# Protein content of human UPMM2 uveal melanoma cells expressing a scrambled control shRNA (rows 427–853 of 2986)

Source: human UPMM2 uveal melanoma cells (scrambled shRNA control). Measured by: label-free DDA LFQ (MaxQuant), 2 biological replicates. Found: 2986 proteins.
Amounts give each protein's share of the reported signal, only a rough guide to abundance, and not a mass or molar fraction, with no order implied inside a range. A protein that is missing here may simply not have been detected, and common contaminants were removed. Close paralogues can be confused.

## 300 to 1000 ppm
A0A1W2PNV4 (Actin-related protein 2/3 complex subunit 1A); ACOT7 (Cytosolic acyl coenzyme A thioester hydrolase) [O00154]; ANP32A (Acidic leucine-rich nuclear phosphoprotein 32 family member A) [P39687]; AP2A1 (AP-2 complex subunit alpha-1) [O95782]; ARF1 (ADP-ribosylation factor 1) [P84077]; ATP2B4 (Plasma membrane calcium-transporting ATPase 4) [P23634]; ATP5F1C (ATP synthase F(1) complex subunit gamma, mitochondrial) [P36542]; CALU (Calumenin) [O43852]; CDK2 (Cyclin-dependent kinase 2) [P24941]; CLIC4 (Chloride intracellular channel protein 4) [Q9Y696]; CLIP1 (CAP-Gly domain-containing linker protein 1) [P30622]; CTNND1 (Catenin delta-1) [O60716]; DNM1L (Dynamin-1-like protein) [O00429]; DNM2 (Dynamin-2) [P50570]; ECHS1 (Enoyl-CoA hydratase, mitochondrial) [P30084]; ECI1 (Enoyl-CoA delta isomerase 1, mitochondrial) [P42126]; ECPAS (Proteasome adapter and scaffold protein ECM29) [Q5VYK3].
ETFB (Electron transfer flavoprotein subunit beta) [P38117]; FABP5 (Fatty acid-binding protein 5) [Q01469]; FAM114A1 (Protein NOXP20) [Q8IWE2]; GDI1 (Rab GDP dissociation inhibitor alpha) [P31150]; GNS (N-acetylglucosamine-6-sulfatase) [P15586]; GOT1 (Aspartate aminotransferase, cytoplasmic) [P17174]; GPX1 (Glutathione peroxidase 1) [P07203]; GSPT1 (Eukaryotic peptide chain release factor GTP-binding subunit ERF3A) [P15170]; HDGF (Hepatoma-derived growth factor) [P51858]; IDH2 (Isocitrate dehydrogenase [NADP], mitochondrial) [P48735]; LMNB1 (Lamin-B1) [P20700]; MOGS (Mannosyl-oligosaccharide glucosidase) [Q13724]; MTDH (Protein LYRIC) [Q86UE4]; NANS (N-acetylneuraminate-9-phosphate synthase) [Q9NR45]; NAPRT (Nicotinate phosphoribosyltransferase) [Q6XQN6]; NLN (Neurolysin, mitochondrial) [Q9BYT8]; OPLAH (5-oxoprolinase) [O14841].
PCBP2 (Poly(rC)-binding protein 2) [Q15366]; PGM2 (Phosphopentomutase) [Q96G03]; PPA2 (Inorganic pyrophosphatase 2, mitochondrial) [Q9H2U2]; PRPF8 (Pre-mRNA-processing-splicing factor 8) [Q6P2Q9]; PSMC2 (26S proteasome regulatory subunit 7) [P35998]; PSMC3 (26S proteasome regulatory subunit 6A) [P17980]; PSMC5 (26S proteasome regulatory subunit 8) [P62195]; PSMC6 (26S proteasome regulatory subunit 10B) [P62333]; RAB2A (Ras-related protein Rab-2A) [P61019]; RNF213 (E3 ubiquitin-protein ligase RNF213) [Q63HN8]; RPL18 (Large ribosomal subunit protein eL18) [Q07020]; RPS16 (Small ribosomal subunit protein uS9) [P62249]; SEC23A (Protein transport protein Sec23A) [Q15436]; SFXN1 (Sideroflexin-1) [Q9H9B4]; SFXN3 (Sideroflexin-3) [Q9BWM7]; SUPT16H (FACT complex subunit SPT16) [Q9Y5B9]; TNPO1 (Transportin-1) [Q92973].
TTLL12 (Tubulin--tyrosine ligase-like protein 12) [Q14166]; TUBA1A (Tubulin alpha-1A chain) [Q71U36]; UPF1 (Regulator of nonsense transcripts 1) [Q92900]; USP9X (Ubiquitin carboxyl-terminal hydrolase 9X) [Q93008]; XPNPEP1 (Xaa-Pro aminopeptidase 1) [Q9NQW7].

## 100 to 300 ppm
AARS2 (Alanine--tRNA ligase, mitochondrial) [Q5JTZ9]; ABCE1 (ATP-binding cassette sub-family E member 1) [P61221]; ACACA (Acetyl-CoA carboxylase 1) [Q13085]; ACAD9 (Complex I assembly factor ACAD9, mitochondrial) [Q9H845]; ACADM (Medium-chain specific acyl-CoA dehydrogenase, mitochondrial) [P11310]; ACADS (Short-chain specific acyl-CoA dehydrogenase, mitochondrial) [P16219]; ACBD3 (Golgi resident protein GCP60) [Q9H3P7]; ACO1 (Cytoplasmic aconitate hydratase) [P21399]; ACOT2 [A0A087X0W7]; ACTR2 (Actin-related protein 2) [P61160]; ACY1 (Aminoacylase-1) [Q03154]; ADAR (Double-stranded RNA-specific adenosine deaminase) [P55265]; ADH5 (Alcohol dehydrogenase class-3) [P11766]; AHCYL1 (S-adenosylhomocysteine hydrolase-like protein 1) [O43865]; AIMP1 (Aminoacyl tRNA synthase complex-interacting multifunctional protein 1) [Q12904]; AK4 (Adenylate kinase 4, mitochondrial) [P27144]; ALDH16A1 (Aldehyde dehydrogenase family 16 member A1) [Q8IZ83]; ALDH6A1 (Methylmalonate-semialdehyde/malonate-semialdehyde dehydrogenase [acylating], mitochondrial) [Q02252]; AMDHD2 (N-acetylglucosamine-6-phosphate deacetylase) [Q9Y303]; ANKFY1 (Rabankyrin-5) [Q9P2R3]; ANKS1A (Ankyrin repeat and SAM domain-containing protein 1A) [Q92625]; AP3B1 (AP-3 complex subunit beta-1) [O00203]; AP3D1 (AP-3 complex subunit delta-1) [O14617]; API5 (Apoptosis inhibitor 5) [Q9BZZ5]; APMAP (Adipocyte plasma membrane-associated protein) [Q9HDC9]; APP (Amyloid-beta precursor protein) [P05067]; ARFGEF1 (Brefeldin A-inhibited guanine nucleotide-exchange protein 1) [Q9Y6D6]; ARHGAP1 (Rho GTPase-activating protein 1) [Q07960]; ARHGEF2 (Rho guanine nucleotide exchange factor 2) [Q92974]; ARMC9 (LisH domain-containing protein ARMC9) [Q7Z3E5].
ARPC2 (Actin-related protein 2/3 complex subunit 2) [O15144]; ARPC4 (Actin-related protein 2/3 complex subunit 4) [P59998]; ASAH1 (Acid ceramidase) [Q13510]; ASPH (Aspartyl/asparaginyl beta-hydroxylase) [Q12797]; ATAD3A (ATPase family AAA domain-containing protein 3A) [Q9NVI7]; ATP13A1 (Endoplasmic reticulum transmembrane helix translocase) [Q9HD20]; BCAP31 (B-cell receptor-associated protein 31) [P51572]; BCAT2 (Branched-chain-amino-acid aminotransferase, mitochondrial) [O15382]; BCL2L13 (Bcl-2-like protein 13) [Q9BXK5]; BLVRB (Flavin reductase (NADPH)) [P30043]; BSG (Basigin) [P35613]; C1QBP (Complement component 1 Q subcomponent-binding protein, mitochondrial) [Q07021]; CAB39L (Calcium-binding protein 39-like) [Q9H9S4]; CACYBP (Calcyclin-binding protein) [Q9HB71]; CALD1 (Caldesmon 1) [E7EX44]; CALM3/CALM2/CALM1 (Calmodulin-3) [P0DP25]; CAPN2 (Calpain-2 catalytic subunit) [P17655]; CARS1 (Cysteine--tRNA ligase, cytoplasmic) [P49589]; CAST (Calpastatin) [P20810]; CCAR2 (Cell cycle and apoptosis regulator protein 2) [Q8N163]; CDC37 (Hsp90 co-chaperone Cdc37) [Q16543]; CDC42 (Cell division control protein 42 homolog) [P60953]; CHD4 (Chromodomain-helicase-DNA-binding protein 4) [Q14839]; CKAP5 (Cytoskeleton-associated protein 5) [Q14008]; CLUH (Clustered mitochondria protein homolog) [A0A494C0R8]; COMT (Catechol O-methyltransferase) [P21964]; CORO1B (Coronin-1B) [Q9BR76]; CPNE1 (Copine-1) [Q99829]; CPNE3 (Copine-3) [O75131]; CPOX (Oxygen-dependent coproporphyrinogen-III oxidase, mitochondrial) [P36551].
CPT2 (Carnitine O-palmitoyltransferase 2, mitochondrial) [P23786]; CRYZ (Quinone oxidoreductase) [Q08257]; CSDE1 (Cold shock domain-containing protein E1) [O75534]; CSNK2A1/CSNK2A3 (Casein kinase II subunit alpha) [P68400]; CSTB (Cystatin-B) [P04080]; CTPS1 (CTP synthase 1) [P17812]; CTSB (Cathepsin B) [P07858]; CUL1 (Cullin-1) [Q13616]; CUL3 (Cullin-3) [Q13618]; CYB5R1 (NADH-cytochrome b5 reductase 1) [Q9UHQ9]; CYRIB (CYFIP-related Rac1 interactor B) [Q9NUQ9]; DARS2 (Aspartate--tRNA ligase, mitochondrial) [Q6PI48]; DCTN2 (Dynactin subunit 2) [Q13561]; DDX3X (ATP-dependent RNA helicase DDX3X) [O00571]; DDX46 (Probable ATP-dependent RNA helicase DDX46) [A0A0C4DG89]; DDX5 (Probable ATP-dependent RNA helicase DDX5) [P17844]; DDX6 (Probable ATP-dependent RNA helicase DDX6) [P26196]; DECR1 (2,4-dienoyl-CoA reductase [(3E)-enoyl-CoA-producing], mitochondrial) [Q16698]; DHX15 (ATP-dependent RNA helicase DHX15) [O43143]; DIP2B (Disco-interacting protein 2 homolog B) [Q9P265]; DNAJC3 (DnaJ homolog subfamily C member 3) [Q13217]; DPP7 (Dipeptidyl peptidase 2) [Q9UHL4]; DYNC1I2 (Cytoplasmic dynein 1 intermediate chain 2) [Q13409]; DYNC1LI2 (Cytoplasmic dynein 1 light intermediate chain 2) [O43237]; EEA1 (Early endosome antigen 1) [Q15075]; EEF1B2 (Elongation factor 1-beta) [P24534]; EIF2S1 (Eukaryotic translation initiation factor 2 subunit 1) [P05198]; EIF3D (Eukaryotic translation initiation factor 3 subunit D) [O15371]; EIF3E (Eukaryotic translation initiation factor 3 subunit E) [P60228]; EIF3F (Eukaryotic translation initiation factor 3 subunit F) [O00303].
EIF3H (Eukaryotic translation initiation factor 3 subunit H) [O15372]; EIF3I (Eukaryotic translation initiation factor 3 subunit I) [Q13347]; EIF3L (Eukaryotic translation initiation factor 3 subunit L) [Q9Y262]; EIF4A2 (Eukaryotic initiation factor 4A-II) [Q14240]; EIF4B (Eukaryotic translation initiation factor 4B) [P23588]; ELAVL1 (ELAV-like protein 1) [Q15717]; ELFN1 (Protein ELFN1) [P0C7U0]; EMC1 (ER membrane protein complex subunit 1) [Q8N766]; ENTPD1 (Ectonucleoside triphosphate diphosphohydrolase 1) [P49961]; ERO1A (ERO1-like protein alpha) [Q96HE7]; ESYT2 (Extended synaptotagmin-2) [A0FGR8]; EXOC5 (Exocyst complex component 5) [O00471]; FABP3 (Fatty acid-binding protein, heart) [P05413]; FAM120A (Constitutive coactivator of PPAR-gamma-like protein 1) [Q9NZB2]; FARSA (Phenylalanine--tRNA ligase alpha subunit) [Q9Y285]; FBL (rRNA 2'-O-methyltransferase fibrillarin) [P22087]; FDPS (Farnesyl pyrophosphate synthase) [P14324]; FECH (Ferrochelatase, mitochondrial) [P22830]; FKBP10 (Peptidyl-prolyl cis-trans isomerase FKBP10) [Q96AY3]; FKBP3 (Peptidyl-prolyl cis-trans isomerase FKBP3) [Q00688]; FTH1 (Ferritin heavy chain) [P02794]; FUBP3 (Far upstream element-binding protein 3) [Q96I24]; G3BP1 (Ras GTPase-activating protein-binding protein 1) [Q13283]; G3BP2 (Ras GTPase-activating protein-binding protein 2) [Q9UN86]; G6PD (Glucose-6-phosphate 1-dehydrogenase) [P11413]; GALNT2 (Polypeptide N-acetylgalactosaminyltransferase 2) [Q10471]; GAPVD1 (GTPase-activating protein and VPS9 domain-containing protein 1) [Q14C86]; GATD3 (Glutamine amidotransferase class 1 domain containing 3) [H7C1F6]; GBE1 (1,4-alpha-glucan-branching enzyme) [Q04446]; GFM1 (Elongation factor G, mitochondrial) [Q96RP9].
GFUS (GDP-L-fucose synthase) [Q13630]; GGH (Gamma-glutamyl hydrolase) [Q92820]; GLG1 (Golgi apparatus protein 1) [Q92896]; GLO1 (Lactoylglutathione lyase) [Q04760]; GLOD4 [F6TLX2]; GMPS (GMP synthase [glutamine-hydrolyzing]) [P49915]; GNAS (Guanine nucleotide-binding protein G(s) subunit alpha isoforms short) [P63092]; GNL1 (Guanine nucleotide-binding protein-like 1) [P36915]; GNPDA1 (Glucosamine-6-phosphate deaminase 1) [P46926]; GOLGB1 (Golgin subfamily B member 1) [Q14789]; GSR (Glutathione reductase, mitochondrial) [P00390]; GYS1 (Glycogen [starch] synthase, muscle) [P13807]; HACD3 (Very-long-chain (3R)-3-hydroxyacyl-CoA dehydratase 3) [Q9P035]; HADH (Hydroxyacyl-coenzyme A dehydrogenase, mitochondrial) [Q16836]; HEXA (Beta-hexosaminidase subunit alpha) [P06865]; HIBADH (3-hydroxyisobutyrate dehydrogenase, mitochondrial) [P31937]; HINT1 (Adenosine 5'-monophosphoramidase HINT1) [P49773]; HLA-A (HLA class I histocompatibility antigen, A alpha chain) [P04439]; HMGCL (Hydroxymethylglutaryl-CoA lyase, mitochondrial) [P35914]; HNRNPF (Heterogeneous nuclear ribonucleoprotein F) [P52597]; HNRNPH1 (Heterogeneous nuclear ribonucleoprotein H) [P31943]; HNRNPR (Heterogeneous nuclear ribonucleoprotein R) [O43390]; HNRNPUL1 (Heterogeneous nuclear ribonucleoprotein U-like protein 1) [Q9BUJ2]; HNRNPUL2 (Heterogeneous nuclear ribonucleoprotein U-like protein 2) [Q1KMD3]; HSD17B4 (Peroxisomal multifunctional enzyme type 2) [P51659]; HSPA4L (Heat shock 70 kDa protein 4L) [O95757]; HTT (Huntingtin) [P42858]; IDE (Insulin-degrading enzyme) [P14735]; IDH3A (Isocitrate dehydrogenase [NAD] subunit alpha, mitochondrial) [P50213]; ILVBL (2-hydroxyacyl-CoA lyase 2) [A1L0T0].
IMPA1 (Inositol monophosphatase 1) [P29218]; IPO4 (Importin-4) [Q8TEX9]; IPO9 (Importin-9) [Q96P70]; IVD (Isovaleryl-CoA dehydrogenase, mitochondrial) [P26440]; KARS1 (Lysine--tRNA ligase) [Q15046]; KATNAL2 (Katanin p60 ATPase-containing subunit A-like 2) [Q8IYT4]; KLC1 (Kinesin light chain 1) [Q07866]; LAMC1 (Laminin subunit gamma-1) [P11047]; LAMP1 (Lysosome-associated membrane glycoprotein 1) [P11279]; LASP1 (LIM and SH3 domain protein 1) [Q14847]; LGALS3 (Galectin-3) [P17931]; LGALS3BP (Galectin-3-binding protein) [Q08380]; LMAN2 (Vesicular integral-membrane protein VIP36) [Q12907]; LMNB2 (Lamin-B2) [Q03252]; LPP (Lipoma-preferred partner) [Q93052]; LRPAP1 (Alpha-2-macroglobulin receptor-associated protein) [P30533]; LRRC47 (Leucine-rich repeat-containing protein 47) [Q8N1G4]; LRRFIP1 (Leucine-rich repeat flightless-interacting protein 1) [Q32MZ4]; LYPLA1 (Acyl-protein thioesterase 1) [O75608]; MACF1 (Microtubule actin crosslinking factor 1) [H3BPE1]; MACROH2A1 (Core histone macro-H2A.1) [O75367]; MAL2 (Protein MAL2) [Q969L2]; MAP2K2 (Dual specificity mitogen-activated protein kinase kinase 2) [P36507]; MAPK1 (Mitogen-activated protein kinase 1) [P28482]; MAPRE1 (Microtubule-associated protein RP/EB family member 1) [Q15691]; MCCC2 (Methylcrotonoyl-CoA carboxylase beta chain, mitochondrial) [Q9HCC0]; MMS19 (MMS19 nucleotide excision repair protein homolog) [Q96T76]; MTHFD1L (Monofunctional C1-tetrahydrofolate synthase, mitochondrial) [Q6UB35]; MYBBP1A (Myb-binding protein 1A) [Q9BQG0]; MYL6 (Myosin light polypeptide 6) [P60660].
MYO10 (Unconventional myosin-X) [Q9HD67]; MYO9B (Unconventional myosin-IXb) [Q13459]; MYOF (Myoferlin) [Q9NZM1]; NAA15 (N-alpha-acetyltransferase 15, NatA auxiliary subunit) [Q9BXJ9]; NACA (Nascent polypeptide-associated complex subunit alpha) [Q13765]; NAGLU (Alpha-N-acetylglucosaminidase) [P54802]; NAMPT (Nicotinamide phosphoribosyltransferase) [P43490]; NAP1L4 (Nucleosome assembly protein 1-like 4) [Q99733]; NARS2 (Asparaginyl-tRNA synthetase) [Q96I59]; NASP (Nuclear autoantigenic sperm protein) [P49321]; NAXE (NAD(P)H-hydrate epimerase) [Q8NCW5]; NCKAP1 (Nck-associated protein 1) [Q9Y2A7]; NCLN (BOS complex subunit NCLN) [Q969V3]; NDRG1 (Protein NDRG1) [Q92597]; NDUFS2 (NADH dehydrogenase [ubiquinone] iron-sulfur protein 2, mitochondrial) [O75306]; NDUFV1 (NADH dehydrogenase [ubiquinone] flavoprotein 1, mitochondrial) [P49821]; NEK9 (Serine/threonine-protein kinase Nek9) [Q8TD19]; NHLRC2 (NHL repeat-containing protein 2) [Q8NBF2]; NIPSNAP1 (Protein NipSnap homolog 1) [Q9BPW8]; NIT2 (Omega-amidase NIT2) [Q9NQR4]; NOP56 (Nucleolar protein 56) [O00567]; NPLOC4 (Nuclear protein localization protein 4 homolog) [Q8TAT6]; NQO1 (NAD(P)H dehydrogenase [quinone] 1) [P15559]; NSF (Vesicle-fusing ATPase) [P46459]; NSFL1C (NSFL1 cofactor p47) [Q9UNZ2]; NSUN2 (RNA cytosine C(5)-methyltransferase NSUN2) [Q08J23]; NUCB1 (Nucleobindin-1) [Q02818]; NUDC (Nuclear migration protein nudC) [Q9Y266]; NUMA1 (Nuclear mitotic apparatus protein 1) [Q14980]; NUP155 (Nuclear pore complex protein Nup155) [O75694].
NUP210 (Nuclear pore membrane glycoprotein 210) [Q8TEM1]; OLA1 (Obg-like ATPase 1) [Q9NTK5]; OTUB1 (Ubiquitin thioesterase OTUB1) [Q96FW1]; PACS1 (Phosphofurin acidic cluster sorting protein 1) [Q6VY07]; PACSIN2 (Protein kinase C and casein kinase substrate in neurons protein 2) [Q9UNF0]; PAFAH1B1 (Platelet-activating factor acetylhydrolase IB subunit beta) [P43034]; PDHB (Pyruvate dehydrogenase E1 component subunit beta, mitochondrial) [P11177]; PDXDC1 (Pyridoxal-dependent decarboxylase domain-containing protein 1) [Q6P996]; PDXK (Pyridoxal kinase) [O00764]; PGLS (6-phosphogluconolactonase) [O95336]; PIP4K2A (Phosphatidylinositol 5-phosphate 4-kinase type-2 alpha) [P48426]; PIR (Pirin) [O00625]; PLCB4 (1-phosphatidylinositol 4,5-bisphosphate phosphodiesterase beta-4) [Q15147]; PLCG1 (1-phosphatidylinositol 4,5-bisphosphate phosphodiesterase gamma-1) [P19174]; PMEL (Melanocyte protein PMEL) [P40967]; PMPCA (Mitochondrial-processing peptidase subunit alpha) [Q10713]; PMPCB (Mitochondrial-processing peptidase subunit beta) [O75439]; PNPT1 (Polyribonucleotide nucleotidyltransferase 1, mitochondrial) [Q8TCS8]; PON2 (Serum paraoxonase/arylesterase 2) [Q15165]; PPP1CA (Serine/threonine-protein phosphatase PP1-alpha catalytic subunit) [P62136]; PPP5C (Serine/threonine-protein phosphatase 5) [P53041]; PRDX1 (Peroxiredoxin-1) [Q06830]; PRDX4 (Peroxiredoxin-4) [Q13162]; PREP (Prolyl endopeptidase) [P48147]; PRKAR1A (cAMP-dependent protein kinase type I-alpha regulatory subunit) [P10644]; PRKCA (Protein kinase C alpha type) [P17252]; PRMT5 (Protein arginine N-methyltransferase 5) [O14744]; PROS1 (Vitamin K-dependent protein S) [P07225]; PRPF19 (Pre-mRNA-processing factor 19) [Q9UMS4]; PSAT1 (Phosphoserine aminotransferase) [Q9Y617].
PSMA2 (Proteasome subunit alpha type-2) [P25787]; PSMA3 (Proteasome subunit alpha type-3) [P25788]; PSMA4 (Proteasome subunit alpha type-4) [P25789]; PSMA5 (Proteasome subunit alpha type-5) [P28066]; PSMA6 (Proteasome subunit alpha type-6) [P60900]; PSMA7 (Proteasome subunit alpha type-7) [O14818]; PSMB1 (Proteasome subunit beta type-1) [P20618]; PSMB2 (Proteasome subunit beta type-2) [P49721]; PSMB5 (Proteasome subunit beta type-5) [P28074]; PSMB6 (Proteasome subunit beta type-6) [P28072]; PSMC1 (26S proteasome regulatory subunit 4) [P62191]; PSMD12 (26S proteasome non-ATPase regulatory subunit 12) [O00232]; PSMD13 (26S proteasome non-ATPase regulatory subunit 13) [Q9UNM6]; PSMD4 (26S proteasome non-ATPase regulatory subunit 4) [P55036]; PSMD7 (26S proteasome non-ATPase regulatory subunit 7) [P51665]; PSME1 (Proteasome activator complex subunit 1) [Q06323]; PSME2 (Proteasome activator complex subunit 2) [Q9UL46]; PSPC1 (Paraspeckle component 1) [Q8WXF1]; PTK2 (Focal adhesion kinase 1) [Q05397]; PTPN11 (Tyrosine-protein phosphatase non-receptor type 11) [Q06124]; PTPRJ (Receptor-type tyrosine-protein phosphatase eta) [Q12913]; PUF60 (Poly(U)-binding-splicing factor PUF60) [Q9UHX1]; PYCR1 (Pyrroline-5-carboxylate reductase 1, mitochondrial) [P32322]; RAB11B/RAB11A (Ras-related protein Rab-11B) [Q15907]; RAB1A (Ras-related protein Rab-1A) [P62820]; RAB3GAP1 (Rab3 GTPase-activating protein catalytic subunit) [Q15042]; RAB3GAP2 (Rab3 GTPase-activating protein non-catalytic subunit) [Q9H2M9]; RAB7A (Ras-related protein Rab-7a) [P51149]; RAD50 (DNA repair protein RAD50) [Q92878]; RANBP2 (E3 SUMO-protein ligase RanBP2) [P49792].
RBBP4 (Histone-binding protein RBBP4) [Q09028]; RCC1 (Regulator of chromosome condensation) [P18754]; RCC2 (Protein RCC2) [Q9P258]; RCN1 (Reticulocalbin-1) [Q15293]; RDX (Radixin) [P35241]; RECQL (ATP-dependent DNA helicase Q1) [P46063]; RO60 (RNA-binding protein RO60) [P10155]; RPL10 (Large ribosomal subunit protein uL16) [P27635]; RPL11 (Large ribosomal subunit protein uL5) [P62913]; RPL15 (Large ribosomal subunit protein eL15) [P61313]; RPL22 (Large ribosomal subunit protein eL22) [P35268]; RPL23 (Large ribosomal subunit protein uL14) [P62829]; RPL30 (Large ribosomal subunit protein eL30) [P62888]; RPL8 (Large ribosomal subunit protein uL2) [P62917]; RPS11 (Small ribosomal subunit protein uS17) [P62280]; RPS12 (Small ribosomal subunit protein eS12) [P25398]; RPS14 (Small ribosomal subunit protein uS11) [P62263]; RPS15A (Small ribosomal subunit protein uS8) [P62244]; RPS17 (Small ribosomal subunit protein eS17) [P08708]; RPS18 (Small ribosomal subunit protein uS13) [P62269]; RPS19 (Small ribosomal subunit protein eS19) [P39019]; RPS20 (Small ribosomal subunit protein uS10) [P60866]; RPS8 (Small ribosomal subunit protein eS8) [P62241]; RPS9 (Small ribosomal subunit protein uS4) [P46781]; RTCB (RNA-splicing ligase RtcB homolog) [Q9Y3I0]; S100A11 (Protein S100-A11) [P31949]; SACM1L (Phosphatidylinositol-3-phosphatase SAC1) [Q9NTJ5]; SAE1 (SUMO-activating enzyme subunit 1) [Q9UBE0]; SAMM50 (Sorting and assembly machinery component 50 homolog) [Q9Y512]; SARS1 (Serine--tRNA ligase, cytoplasmic) [P49591].
SART3 (Spliceosome associated factor 3, U4/U6 recycling protein) [Q15020]; SCAMP3 (Secretory carrier-associated membrane protein 3) [O14828]; SCARB1 (Scavenger receptor class B member 1) [B7ZKQ9]; SEC22B (Vesicle-trafficking protein SEC22b) [O75396]; SEC23IP (SEC23-interacting protein) [Q9Y6Y8]; SEC24C (Protein transport protein Sec24C) [P53992]; SEC31A (Protein transport protein Sec31A) [O94979]; SELENBP1 (Methanethiol oxidase) [Q13228]; SERBP1 (SERPINE1 mRNA-binding protein 1) [Q8NC51]; SF3B1 (Splicing factor 3B subunit 1) [O75533]; SF3B2 (Splicing factor 3B subunit 2) [Q13435]; SKIC3 (Superkiller complex protein 3) [Q6PGP7]; SLC25A1 (Tricarboxylate transport protein, mitochondrial) [P53007]; SLC25A11 (Mitochondrial 2-oxoglutarate/malate carrier protein) [Q02978]; SLC25A6 (ADP/ATP translocase 3) [P12236]; SLC27A1 (Long-chain fatty acid transport protein 1) [Q6PCB7]; SLC7A5 (Large neutral amino acids transporter small subunit 1) [Q01650]; SNX1 (Sorting nexin-1) [Q13596]; SNX2 (Sorting nexin-2) [O60749]; SNX5 (Sorting nexin-5) [Q9Y5X3]; SORBS1 (Sorbin and SH3 domain-containing protein 1) [Q9BX66]; SPR (Sepiapterin reductase) [P35270]; SRP68 (Signal recognition particle subunit SRP68) [Q9UHB9]; SRRT (Serrate RNA effector molecule homolog) [Q9BXP5]; SRSF3 (Serine/arginine-rich splicing factor 3) [P84103]; SRSF6 (Serine/arginine-rich splicing factor 6) [Q13247]; SSRP1 (FACT complex subunit SSRP1) [Q08945]; STK10 (Serine/threonine-protein kinase 10) [O94804]; STOML2 (Stomatin-like protein 2, mitochondrial) [Q9UJZ1]; STRAP (Serine-threonine kinase receptor-associated protein) [Q9Y3F4].
STT3B (Dolichyl-diphosphooligosaccharide--protein glycosyltransferase subunit STT3B) [Q8TCJ2]; STX7 (Syntaxin-7) [O15400]; SUCLG1 (Succinate--CoA ligase [ADP/GDP-forming] subunit alpha, mitochondrial) [P53597]; TAGLN2 (Transgelin-2) [P37802]; TANC1 (Protein TANC1) [Q9C0D5]; TAOK3 (Serine/threonine-protein kinase TAO3) [Q9H2K8]; TARDBP (TAR DNA-binding protein 43) [Q13148]; TBCA (Tubulin-specific chaperone A) [O75347]; TBCD (Tubulin-specific chaperone D) [Q9BTW9]; TBL2 (Transducin beta-like protein 2) [Q9Y4P3]; TIMM50 (Mitochondrial import inner membrane translocase subunit TIM50) [Q3ZCQ8]; TM9SF2 (Transmembrane 9 superfamily member 2) [Q99805]; TMED10 (Transmembrane emp24 domain-containing protein 10) [P49755]; TMEM33 (Transmembrane protein 33) [P57088]; TOMM70 (Mitochondrial import receptor subunit TOM70) [O94826]; TOP1 (DNA topoisomerase 1) [P11387]; TOR1AIP1 (Torsin-1A-interacting protein 1) [Q5JTV8]; TPD52 (Tumor protein D52) [P55327]; TPM4 (Tropomyosin alpha-4 chain) [P67936]; TPP1 (Tripeptidyl-peptidase 1) [O14773]; TPP2 (Tripeptidyl-peptidase 2) [P29144]; TUBA1C (Tubulin alpha-1C chain) [Q9BQE3]; TUBB6 (Tubulin beta-6 chain) [Q9BUF5]; TWF2 (Twinfilin-2) [Q6IBS0]; TXNRD2 (Thioredoxin reductase 2, mitochondrial) [Q9NNW7]; UBA6 (Ubiquitin-like modifier-activating enzyme 6) [A0AVT1]; UBE2N (Ubiquitin-conjugating enzyme E2 N) [P61088]; UBE4B (Ubiquitin conjugation factor E4 B) [O95155]; UNC45A (Protein unc-45 homolog A) [Q9H3U1]; USP7 (Ubiquitin carboxyl-terminal hydrolase 7) [Q93009].
UTRN (Utrophin) [P46939]; VCPIP1 (Deubiquitinating protein VCPIP1) [Q96JH7]; VLDLR (Very low-density lipoprotein receptor) [P98155]; VPS13C (Intermembrane lipid transfer protein VPS13C) [Q709C8]; VWA8 (von Willebrand factor A domain-containing protein 8) [A3KMH1]; WDFY1 (WD repeat and FYVE domain-containing protein 1) [Q8IWB7]; XPO5 (Exportin-5) [Q9HAV4]; XPO7 (Exportin-7) [Q9UIA9]; XRN2 (5'-3' exoribonuclease 2) [Q9H0D6]; YBX1 (Y-box-binding protein 1) [P67809]; YWHAH (14-3-3 protein eta) [Q04917].